== AaeL_AAEL004152 (E2 ubiquitin-conjugating enzyme) in Aedes aegypti ==

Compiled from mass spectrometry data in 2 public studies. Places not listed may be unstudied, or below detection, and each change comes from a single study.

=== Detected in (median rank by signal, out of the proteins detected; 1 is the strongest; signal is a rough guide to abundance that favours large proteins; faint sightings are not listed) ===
* Aag-2 cells: #640 of 1400 (1 study)
* Aag-2 cells (Aedes aegypti with Chikungunya virus): #630 of 1300 (1 study)
* midgut: #1500 of 2900 (1 study)